Zw10 kinetochore protein (ZW10), Chlorocebus sabaeus

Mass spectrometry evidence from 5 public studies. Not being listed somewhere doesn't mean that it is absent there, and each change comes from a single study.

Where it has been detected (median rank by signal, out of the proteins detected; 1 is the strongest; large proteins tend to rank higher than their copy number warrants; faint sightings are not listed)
* Vero E6 cells; no. 1900 of 5100 (2 studies, 1400 to 2400)
* COS-7 cells; no. 2700 of 7900 (1 study)
* Vero E6 cells (Chlorocebus sabaeus with Severe acute respiratory syndrome coronavirus 2); no. 2500 of 4400 (3 studies, 1200 to 2500)

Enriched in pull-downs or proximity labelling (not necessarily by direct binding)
* GFP-Rac1 Q61L pull-down vs GFP alone [anti-GFP pull-downs from transfected COS7 cells]: quantified only in Rac1 Q61L (n=3)
* GFP-Rac1 P29S/Q61L pull-down vs GFP alone [anti-GFP pull-downs from transfected COS7 cells]: quantified only in Rac1 P29S/Q61L (n=3)